# FRK1 (Fructokinase-1), Oryza sativa

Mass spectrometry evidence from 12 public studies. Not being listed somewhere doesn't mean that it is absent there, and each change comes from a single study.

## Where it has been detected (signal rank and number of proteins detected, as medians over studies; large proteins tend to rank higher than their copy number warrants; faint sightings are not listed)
shoot (Oryza sativa with Rhizoctonia solani) — no. 200 of 4300 (1 study)
leaf (Oryza sativa with Magnaporthe oryzae) — no. 150 of 2300 (1 study)
shoot — no. 210 of 4300 (1 study)
seedling — no. 210 of 4200 (1 study)
seed — no. 360 of 6000 (1 study)
leaf — no. 370 of 6200 (7 studies, 150 to 650)
leaf (Oryza sativa with Schizotetranychus oryzae) — no. 120 of 510 (1 study)
anther — no. 240 of 1700 (1 study)
cultured cells — no. 620 of 1900 (1 study)

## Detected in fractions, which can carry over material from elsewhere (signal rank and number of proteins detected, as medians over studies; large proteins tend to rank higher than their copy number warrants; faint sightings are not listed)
shoot, extracellular vesicles (Oryza sativa with Rhizoctonia solani) — no. 340 of 3300 (1 study)
shoot, extracellular vesicles — no. 400 of 3900 (1 study)
etiolated seedling, plasma membrane — no. 370 of 1500 (1 study)